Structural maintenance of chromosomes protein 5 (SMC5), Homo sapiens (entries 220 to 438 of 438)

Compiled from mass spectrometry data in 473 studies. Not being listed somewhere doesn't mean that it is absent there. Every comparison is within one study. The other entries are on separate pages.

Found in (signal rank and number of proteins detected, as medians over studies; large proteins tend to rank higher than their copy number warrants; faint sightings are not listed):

  A2780 cells  rank 3700 of 7300 (3 studies, 910 to 4600)
  HMy2.C1R cells  rank 3800 of 7700 (1 study)
  Calu-3 cells (Homo sapiens with Severe acute respiratory syndrome coronavirus 2)  rank 3800 of 7400 (2 studies, 3400 to 4100)
  DLD-1 cells  rank 4100 of 8900 (3 studies, 1600 to 4900)
  SW620 cells  rank 3700 of 7200 (2 studies, 3100 to 4300)
  MEG-01 cells  rank 3800 of 7400 (1 study)
  SET-2 cells  rank 3400 of 5900 (1 study)
  mobilized peripheral blood CD34+ cells  rank 4000 of 8300 (1 study)
  peripheral blood AML blasts  rank 3300 of 5500 (1 study)
  U251 cells  rank 3600 of 6600 (2 studies, 3600 to 3700)
  HCT116 cells  rank 3600 of 6700 (18 studies, middle half 3000 to 4200)
  synovial membrane  rank 3700 of 7000 (1 study)
  PLB-985 cells  rank 3400 of 5900 (1 study)
  SW480 cells  rank 4000 of 7900 (5 studies, 2900 to 5000)
  SCC13 cells  rank 3000 of 4400 (1 study)
  luminal progenitor cells  rank 3400 of 5800 (1 study)
  OV231 cells  rank 3800 of 7200 (1 study)
  skin tumor  rank 3600 of 6500 (1 study)
  naive T cells  rank 3300 of 5400 (1 study)
  HEK293 cells  rank 3800 of 7100 (28 studies, middle half 2700 to 4100)
  HepG2 cells  rank 4000 of 7700 (13 studies, middle half 3000 to 4200)
  tumor pericytes  rank 3400 of 5600 (1 study)
  hTERT RPE-1 cells  rank 4000 of 7800 (2 studies, 3700 to 4400)
  Calu-3 cells  rank 3900 of 7400 (1 study)
  glioma stem cells  rank 3900 of 7000 (3 studies, 1100 to 4200)
  neural stem cells  rank 4200 of 8400 (2 studies, 4100 to 4300)
  intestinal epithelial cell monolayers  rank 3400 of 5500 (1 study)
  22Rv1 cells  rank 3300 of 5100 (3 studies, 2100 to 3300)
  U-87 MG cells  rank 4100 of 7900 (2 studies, 3900 to 4300)
  foreskin fibroblasts  rank 4000 of 7200 (1 study)
  MelJuSo cells  rank 3800 of 6700 (1 study)
  QBI-293 cells  rank 3900 of 7000 (1 study)
  iPSC-derived neurons  rank 4300 of 8100 (3 studies, 2600 to 5200)
  KM12C cells  rank 3900 of 6800 (1 study)
  iPSC-derived astrocytes  rank 3400 of 5200 (1 study)
  iPS cells  rank 4000 of 7100 (2 studies, 2900 to 5100)
  NB1 cells  rank 4400 of 8300 (2 studies, 3300 to 5500)
  iPSC-derived midbrain progenitor cells  rank 3900 of 6700 (1 study)
  PC-3 cells  rank 4200 of 7500 (4 studies, 3500 to 5800)
  BE(2)-C cells  rank 4200 of 7400 (1 study)
  peripheral blood leukemia cells  rank 3600 of 5600 (3 studies, 3600 to 3800)
  OV81.2 cells  rank 4100 of 7200 (1 study)
  NT2-D1 cells  rank 3400 of 5000 (1 study)
  leukemic stem/progenitor cells  rank 4300 of 7800 (1 study)
  tonsil  rank 3500 of 5000 (1 study)
  iPSC-derived macrophages  rank 4700 of 9100 (1 study)
  SKOV3-IP1 cells  rank 3900 of 6300 (1 study)
  enteroids  rank 3900 of 6300 (1 study)
  iPSC-derived myoblasts  rank 3800 of 5700 (1 study)
  WM239A cells  rank 4200 of 7200 (1 study)
  medulloblastoma  rank 4400 of 7700 (2 studies, 4300 to 4500)
  KM12SM cells  rank 4100 of 6700 (1 study)
  medulloblastoma tumor  rank 4500 of 8300 (1 study)
  Ewing sarcoma xenograft tumors (Homo sapiens with Mus musculus)  rank 3700 of 5600 (1 study)
  pluripotent stem cells  rank 3800 of 5600 (1 study)
  A431 cells  rank 4500 of 8000 (2 studies, 4300 to 4600)
  SW1990 cells  rank 4200 of 7000 (1 study)
  exocrine pancreas parenchyma  rank 3900 of 5900 (1 study)
  Caco-2 cells (Homo sapiens with Severe acute respiratory syndrome coronavirus 2)  rank 4400 of 7400 (1 study)
  iPSC-derived astrocytes (Homo sapiens with JC polyomavirus)  rank 4400 of 7600 (1 study)
  NCI-H2030 cells  rank 4000 of 6200 (1 study)
  SK-N-BE(2) cells  rank 4100 of 6600 (2 studies, 3100 to 5200)
  LPS141 cells  rank 4200 of 6600 (1 study)
  PANC-1 cells  rank 4600 of 7800 (3 studies, 3600 to 5800)
  breast  rank 4000 of 5900 (1 study)
  SK-MEL-2 cells  rank 4200 of 6600 (1 study)
  lung tumor  rank 4300 of 6800 (2 studies, 4200 to 4500)
  HPAC cells  rank 4100 of 6100 (1 study)
  cerebral organoids  rank 4600 of 7500 (3 studies, 3200 to 5400)
  VL-17A cells  rank 4200 of 6100 (1 study)
  head and neck squamous cell carcinoma tumor  rank 5100 of 9200 (1 study)
  fibroblasts (Homo sapiens with human cytomegalovirus)  rank 4300 of 6600 (1 study)
  EBC-1 cells  rank 4500 of 7100 (1 study)
  LNCaP cells  rank 4400 of 6700 (3 studies, 3900 to 5000)
  MCF10A cells  rank 4500 of 6800 (4 studies, 1700 to 5600)
  skin fibroblasts  rank 4600 of 7300 (2 studies, 3400 to 5900)
  dermal microvascular endothelial cells  rank 4400 of 6500 (1 study)
  iPSC-derived microglia  rank 4400 of 6500 (1 study)
  MV4-11 cells  rank 4600 of 7000 (4 studies, 2900 to 5100)
  OVCAR-3 cells  rank 5100 of 8700 (2 studies, 4200 to 6000)
  HUVEC  rank 4900 of 7900 (2 studies, 4000 to 5800)
  HT-29 cells  rank 5000 of 8300 (4 studies, 2000 to 5200)
  H441 cells  rank 4900 of 7700 (2 studies, 4300 to 5500)
  NCI-H1975 cells  rank 5000 of 7900 (1 study)
  metastatic pancreatic ductal adenocarcinoma tumor  rank 4700 of 7000 (1 study)
  iPSC-derived endothelial cells  rank 4600 of 6700 (1 study)
  HFFF2 cells (Homo sapiens with Human betaherpesvirus 5)  rank 4700 of 6800 (1 study)
  retinal pigment epithelium  rank 4800 of 7100 (1 study)
  placenta barrier model  rank 4800 of 7200 (1 study)
  iPSC-derived dopaminergic neurons  rank 5400 of 8800 (1 study)
  MFM223 and MDA-MB-231 cells  rank 4800 of 6900 (1 study)
  MCF7 and T47D cells  rank 5000 of 7400 (1 study)
  prostate cancer cells  rank 5800 of 9600 (1 study)
  colorectal tumor  rank 6300 of 10000 (1 study)

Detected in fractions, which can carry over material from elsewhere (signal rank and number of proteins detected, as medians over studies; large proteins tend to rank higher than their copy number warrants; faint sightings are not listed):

  RPE1 cells, chromatin  rank 290 of 4600 (1 study)
  Huh7 cells, nucleus  rank 430 of 4200 (1 study)
  HEK293 cells, chromatin  rank 650 of 4500 (1 study)
  HEK293F cells, nucleus  rank 800 of 5100 (1 study)
  virions (Zaire ebolavirus with Homo sapiens)  rank 840 of 3300 (1 study)
  H1299 cells, nuclear inclusions  rank 860 of 3300 (1 study)
  glioblastoma cells, mitochondria-associated membranes  rank 1800 of 7500 (1 study)

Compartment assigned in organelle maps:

  nucleus  NCI-H1568 cells, NCI-H1975 cells, NCI-H2009 cells, NCI-H727 cells, HEK293 cells, SGBS preadipocytes, iNeurons
  chromatin  U2OS cells, A549 cells

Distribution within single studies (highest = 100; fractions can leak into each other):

  embryoid bodies 100, induced pluripotent stem cells 80, foreskin fibroblasts 51
  RS4;11 cells 100, SD-1 cells 74, ML-2 cells 71, U-937 cells 69, down to PLB-985 cells 34
  KYSE-270 cells 100, SU.86.86 cells 65, COR-L24 cells 51, TT cells 36
  induced pluripotent stem cells 100, iPSC-derived endothelial cells 24, HUVEC 21
  Jurkat cells 100, SK-MEL-147 cells 88, K562 cells 82, LPS141 cells 74, down to BLM cells 29
  Panc 10.05 cells 100, MIA PaCa-2 cells 38, SW1990 cells 35, HPAC cells 35, down to AsPC-1 cells 25
  SK-OV-3 cells 100, JHOC-5 cells 80, KURAMOCHI cells 77, IGROV1 cells 69, down to OVSAHO cells 41
  fractions of neural stem cells: nucleus 100, whole 31, cytosol 26

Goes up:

  laser-microdissected epithelial cells from human fallopian tube lesions and high-grade serous carcinoma; invasive carcinoma vs FOXJ1-negative epithelium: 1.5-fold (n=6)
  human HEK293 cells grown on galactose medium; HA-tagged Orf9b expression vs mock, in wild-type cells: 1.7-fold (n=4)
  human induced pluripotent stem cells 201B7 vs human dermal fibroblasts HDF1388 in culture; iPSC 201B7 vs parental dermal fibroblasts: 2-fold (n=3)
  human KOLF2.1J iPSCs differentiated into neurons in culture; day 3 of neuronal differentiation vs undifferentiated iPSCs: 1.8-fold (n=5)
  human Ff-I01 iPSCs differentiated into hepatocyte-like cells in 2D culture; day 7 of differentiation vs day 0 iPSCs: 1.6-fold (n=3)
  human Ff-I01 iPSCs differentiated into hepatocyte-like cells in 2D culture; day 9 of differentiation vs day 0 iPSCs: 1.4-fold (n=3)
  human K029A melanoma cells; chronic BRAF-inhibitor resistant vs parental, both DMSO-treated: 1.4-fold (n=3)
  early-stage non-small cell lung cancer tumours; large cell neuroendocrine carcinoma vs adenocarcinoma: 1.4-fold (n=10)
  laser-microdissected cells from formalin-fixed prostate tissue of a patient with signet ring cell carcinoma; signet ring carcinoma cells vs non-cancerous epithelial cells: 1.8-fold (n=3)
  human SH-SY5Y neuroblastoma cells; heterozygous USP7 knockout vs wild type, differentiated: 1.6-fold (n=3)
  human SH-SY5Y neuroblastoma cells; retinoic acid in 10% FBS for 6 days vs undifferentiated: 2.4-fold (n=3)
  human SH-SY5Y neuroblastoma cells; retinoic acid then retinoic acid plus TPA in 10% FBS for 6 days vs undifferentiated: 2.6-fold (n=3)
  human SH-SY5Y neuroblastoma cells; retinoic acid in 3% FBS for 6 days vs undifferentiated: 2.5-fold (n=3)

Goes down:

  human 1BR3-hTERT immortalized fibroblasts; 6 Gy irradiation (48 h) vs untreated, in PBRM1 knockout cells: 1.4-fold (n=2)
  primary B cells isolated from human peripheral blood and cultured; EBV infection (2 days) vs uninfected: 3.3-fold (n=3)
  primary B cells isolated from human peripheral blood and cultured; EBV infection (4 days) vs uninfected: 4-fold (n=3)
  primary B cells isolated from human peripheral blood and cultured; EBV infection (7 days) vs uninfected: 2.9-fold (n=3)
  primary B cells isolated from human peripheral blood and cultured; EBV infection (14 days) vs uninfected: 2.1-fold (n=3)
  primary B cells isolated from human peripheral blood and cultured; EBV infection (28 days) vs uninfected: 2-fold (n=3)
  human cerebral organoids derived from stem cells; day 70 vs day 0 of differentiation: 1.4-fold (n=4)
  human cerebral organoids derived from stem cells; day 120 vs day 0 of differentiation: 1.4-fold (n=4)
  10-week cortical organoids differentiated from human induced pluripotent stem cells vs human induced pluripotent stem cells (UCLiOO017-A-1 line); cortical organoids (IDMA medium) vs undifferentiated iPSCs: 13-fold (n=3)
  10-week cortical organoids differentiated from human induced pluripotent stem cells vs human induced pluripotent stem cells (UCLiOO017-A-1 line); cortical organoids (BrainPhys medium) vs undifferentiated iPSCs: 13-fold (n=3)
  microdissected parenchymal regions of pancreas from pancreatic ductal adenocarcinoma patients; neoplastic parenchyma vs histologically healthy acinar parenchyma: 6.2-fold (n=9)
  human HCC827 lung adenocarcinoma cells; gefitinib-resistant HCC827/GR vs parental HCC827: 1.6-fold (n=3)
  human HEK293T cells; chronic heat stress 39 °C for 4 days vs 37 °C, wild type: 1.7-fold (n=3)
  human HEK293T cells; chronic heat stress 39 °C for 4 days vs 37 °C, Hsp90α knockout: 1.7-fold (n=3)
  NP-40-insoluble fraction of human IMR90 lung fibroblasts; replicative senescent vs proliferative: 1.6-fold (n=4)
  NP-40-insoluble fraction of human IMR90 lung fibroblasts; replicative senescent vs proliferative, both ATP-supplemented: 1.6-fold (n=4)
  NP-40-soluble fraction of human IMR90 lung fibroblasts; replicative senescent vs proliferative: 1.8-fold (n=4)
  NP-40-soluble fraction of human IMR90 lung fibroblasts; replicative senescent vs proliferative, both ATP-supplemented: 2-fold (n=4)
  proliferative early-passage human IMR90 lung fibroblasts; Inflachromene (5 days) vs untreated: 2.3-fold (n=3)
  proliferative early-passage human IMR90 lung fibroblasts; serum starvation (0.01% FBS, 1 day) vs complete medium: 1.6-fold (n=3)
  human iPSC-derived cells carrying doxycycline-inducible NGN2, cultured feeder-free; day 7 of neuronal induction vs undifferentiated iPSCs: 1.5-fold (n=3)
  human iPSC-derived endothelial cells vs human induced pluripotent stem cells; iPSC-derived endothelial cells (day 21) vs undifferentiated iPSCs: 4-fold (n=3)
  human induced pluripotent stem cells differentiated into keratinocytes in culture; day 17 of differentiation vs day 0: 1.8-fold (n=5)
  human KOLF2.1J iPSCs differentiated into neurons in culture; day 10 of neuronal differentiation vs undifferentiated iPSCs: 1.6-fold (n=5)
  human KOLF2.1J iPSCs differentiated into neurons in culture; day 14 of neuronal differentiation vs undifferentiated iPSCs: 1.8-fold (n=5)
  human KOLF2.1J iPSCs differentiated into neurons in culture; day 21 of neuronal differentiation vs undifferentiated iPSCs: 2.2-fold (n=5)
  human KOLF2.1J iPSCs differentiated into neurons in culture; day 28 of neuronal differentiation vs undifferentiated iPSCs: 2.9-fold (n=5)
  human NGN3-inducible iPSC-derived neurons (NGN3m line) differentiated in culture; day 5 vs day 0 of doxycycline-induced NGN3 differentiation: 1.9-fold (n=3)
  human NGN3-inducible iPSC-derived neurons (NGN3m line) differentiated in culture; day 5 vs day 3 of doxycycline-induced NGN3 differentiation: 1.8-fold (n=3)
  human Ff-I01 iPSCs differentiated into hepatocyte-like cells in 2D culture; day 13 of differentiation vs day 0 iPSCs: 1.6-fold (n=3)
  human Ff-I01 iPSCs differentiated into hepatocyte-like cells in 2D culture; day 17 of differentiation vs day 0 iPSCs: 2.2-fold (n=2)
  human Ff-I01 iPSCs differentiated into hepatocyte-like cells in 2D culture; day 21 of differentiation vs day 0 iPSCs: 2.6-fold (n=3)
  human jejunal enteroids derived from adult stem cells; basal-out suspension culture vs Matrigel culture, both in differentiation medium for 6 days: 3.5-fold (n=4)
  human jejunal enteroids derived from adult stem cells; apical-out suspension culture vs Matrigel culture, both in differentiation medium for 6 days: 3.3-fold (n=4)
  human LNCaP cells grown in charcoal-stripped serum medium; 10 nM R1881 vs ethanol vehicle: 1.8-fold (n=3)
  human MDA-MB-231 breast cancer cells; palbociclib (7 days) vs DMSO, in serum-containing medium: 2.4-fold (n=2)
  human MDA-MB-231 breast cancer cells; palbociclib (7 days) vs DMSO, serum-free medium for the last 24 h: 2.4-fold (n=3)
  human PANC-1 pancreatic cancer cells; RMC-7977 (168 h) vs DMSO: 1.7-fold (n=3)
  pancreatic cells differentiated in vitro from human embryonic stem cell line HUES8; day 59 duct-like organoids vs day 13 pancreatic progenitors: 1.5-fold (n=3)
  human PC3 prostate cancer cells vs human RWPE-1 benign prostate epithelial cells; PC3 prostate cancer cells vs benign RWPE-1 cells, both in MEM: 1.7-fold (n=3)
  human ReNcell neural stem cells differentiated into neurons; day 3 vs day 0 of neuronal induction, 2D culture: 1.4-fold (n=2)
  human ReNcell neural stem cells differentiated into neurons; day 8 vs day 0 of neuronal induction, 2D culture: 1.7-fold (n=2)
  human ReNcell neural stem cells differentiated into neurons; day 18 vs day 0 of neuronal induction, 2D culture: 1.9-fold (n=2)
  human SH-SY5Y neuroblastoma cells; retinoic acid (7 days) vs vehicle: quantified only in vehicle 7 d (n=3)
  human SH-SY5Y neuroblastoma cells; FT671 vs DMSO, undifferentiated: 2.6-fold (n=3)
  human SH-SY5Y neuroblastoma cells; differentiation for 10 days vs undifferentiated, wild type: 2.6-fold (n=3)
  human SK-N-BE2 neuroblastoma cells; VZV infection (48 h) vs uninfected: 1.9-fold (n=12)
  PMA-differentiated human THP-1 macrophages vs human THP-1 cells; PMA-differentiated M0 macrophages vs undifferentiated THP-1 monocytes: 1.7-fold (n=3)
  human WaGa Merkel cell carcinoma cells; TA shRNA knockdown vs no knockdown, both with doxycycline for 9 days: 1.6-fold (n=3)
  human WI-38 fibroblast cells; aging vs control: 2.3-fold

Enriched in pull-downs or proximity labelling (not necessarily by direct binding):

  streptavidin pull-downs from human HEK293 cells; BirA*Flag-tLT330 pull-down vs BirA*Flag alone: 3.1-fold (n=3)
  pull-downs from the nuclear fraction of DSP-crosslinked human HEK293-F cells; anti-CCT3 IP vs mock IgG IP, nuclear fraction: quantified only in nucleus CCT3 (n=4)
  streptavidin pull-downs from human HEK293T cells transiently expressing BirA* fusion proteins; BirA*-CoREST1 pull-down vs BirA*-NLS: 2.2-fold (n=3)
  anti-GFP chromatin pull-downs from human HEK293T cells with doxycycline-induced GFP-tagged protein; ZBTB11-GFP pull-down vs GFP alone: quantified only in ZBTB11-GFP (n=2)
  anti-GFP chromatin pull-downs from human HEK293T cells with doxycycline-induced GFP-tagged protein; ZBTB7A-GFP pull-down vs GFP alone: quantified only in ZBTB7A-GFP (n=2)
  RNA-binding protein pull-downs from human Jurkat T cells co-incubated with EVs from RBE cells; EV RNA-tagged pull-down vs control, 5 h co-incubation: quantified only in EV RNA 5 h (n=3)
  human NCI-H69 small cell lung cancer cells; EZH2 ProtA-TurboID vs IgG control, after DMSO: 2.1-fold (n=3)
  immunoprecipitates from human U2OS cells; anti-SUMO2/3 IP vs control IgG IP, in wild-type cells: quantified only in WT SUMO2/3 IP (n=3)
  immunoprecipitates from human U2OS cells; anti-SUMO2/3 IP vs control IgG IP, in SENP3 knockout cells: quantified only in KO SUMO2/3 IP (n=3)
  streptavidin pull-downs after antibody-targeted ProtA-Turbo biotinylation in human U937 cells; H3K9me3-targeted ProtA-Turbo vs IgG-targeted control: 3.7-fold (n=3)

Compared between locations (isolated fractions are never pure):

  Homo sapiens CD4+ T cells; nucleus vs cytosol, resting cells: 8.6-fold higher (n=3)
  Homo sapiens cultured cells; nucleus vs cytoplasm in mock-infected cells: quantified only in mock nucleus (n=4)
  Homo sapiens; fibroblasts vs iPSCs: 1.6-fold lower (n=3)
  human HEK293T cells expressing cleavable epitope-tagged SEC61b; microsomes vs cell lysate: 1.3-fold lower (n=3)
  Homo sapiens; HUVECs vs iPSCs: 4.9-fold lower (n=3)
  Homo sapiens; KURAMOCHI vs OVSAHO cells: 1.9-fold higher (n=6)
  human neural stem cells; nucleus vs whole cell input: 3.2-fold higher (n=4)
  human neural stem cells; nucleus vs cytosol: 3.8-fold higher (n=4)
  Homo sapiens; PC3 vs 22RV1 cells, both vehicle controls in full medium: 2.9-fold lower (n=2)

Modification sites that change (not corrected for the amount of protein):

  K153 acetylation (Q8IY18): human HAP1 cells; HDAC3 knockout with catalytically inactive HDAC3 vs wild type: 1.4-fold higher (n=3)
  K17 acetylation (Q8IY18): human HAP1 cells; MS-275 (3 µM, 6 h) vs untreated: 1.6-fold higher (n=3)
  K17 acetylation (Q8IY18): human HAP1 cells; MS-275 (3 µM, 24 h) vs untreated: 2.6-fold higher (n=3)
  K548 acetylation (Q8IY18): human JJN3 multiple myeloma cells; KANSL2 knockout vs wild type: 1.4-fold lower (n=4)
  K714 acetylation (Q8IY18): human HAP1 cells; HDAC3 knockout with catalytically inactive HDAC3 vs wild type: 1.6-fold higher (n=3)
  S12 phosphorylation (Q8IY18): human HepG2 cells; 10% serum (10 min) vs untreated: 2.7-fold lower (n=4)
  S12 phosphorylation (Q8IY18): human RPE-1 retinal pigment epithelial cells; kinase-dead DYRK1A(K188R)-SFB vs wild-type DYRK1A-SFB overexpression: 1.8-fold higher (n=4)
  S25 phosphorylation (Q8IY18): human HaCaT cells; 10% serum (10 min) vs untreated: 6-fold higher (n=4)
  S25 phosphorylation (Q8IY18): human OVCAR5 ovarian cancer cells; cisplatin for 24 h vs untreated, V5 control cells: quantified only in V5 cisplatin 24h (n=4)
  S25 phosphorylation (Q8IY18): human retinal pigment epithelial cells; USP7 inhibitor (2 h) vs untreated: 1.5-fold higher (n=3)
  S25 phosphorylation (Q8IY18): human retinal pigment epithelial cells; USP7 inhibitor (4 h) vs untreated: 1.8-fold higher (n=2)
  S25 phosphorylation (Q8IY18): human retinal pigment epithelial cells; okadaic acid vs untreated: 1.4-fold higher (n=3)
  S35 phosphorylation (Q8IY18): human BT-474 cells; 10% serum (10 min) vs untreated: 2.1-fold higher (n=4)
  S35 phosphorylation (Q8IY18): human cardiac myocytes (HCM) in culture; 10% serum (10 min) vs untreated: 5.5-fold higher (n=4)
  S35 phosphorylation (Q8IY18): human DLD-1 cells; 10% serum (10 min) vs untreated: 1.9-fold higher (n=4)
  S35 phosphorylation (Q8IY18): human HaCaT cells; 10% serum (10 min) vs untreated: 3.4-fold higher (n=4)
  S35 phosphorylation (Q8IY18): human hepatocellular carcinoma cells, phosphopeptide-enriched; glucagon vs vehicle: 53-fold higher (n=4)
  S35 phosphorylation (Q8IY18): human MIA PaCa-2 cells; 10% serum (10 min) vs untreated: 3-fold higher (n=4)
  S35 phosphorylation (Q8IY18): human RPE-1 retinal pigment epithelial cells; DYRK1A(WT)-SFB overexpression vs parental: 1.7-fold lower (n=4)
  S35 phosphorylation (Q8IY18): human RPE-1 retinal pigment epithelial cells; kinase-dead DYRK1A(K188R)-SFB vs wild-type DYRK1A-SFB overexpression: 1.5-fold higher (n=4)
  S35 phosphorylation (Q8IY18): human skin-derived mast cells cultured from skin; SCF (8 min) vs untreated: quantified only in SCF 8 min (n=3)
  S35 phosphorylation (Q8IY18): human skin-derived mast cells cultured from foreskin tissue; SCF (8 min) vs untreated: quantified only in SCF 8 min (n=3)
  S35 phosphorylation (Q8IY18): human SU-DHL-4 cells; additional 10% serum (10 min) vs untreated: 1.5-fold higher (n=4)
  T10 phosphorylation (Q8IY18): human 59M ovarian cancer cells; CT45 siRNA vs control siRNA, untreated: 1.9-fold higher (n=4)
  T10 phosphorylation (Q8IY18): human PANC-1 pancreatic carcinoma cells; vvDD-IL2 vaccinia virus infection vs mock: 1.3-fold lower (n=4)
  T1096 phosphorylation (Q8IY18): human DLD-1 cells; 10% serum (10 min) vs untreated: 23-fold higher (n=4)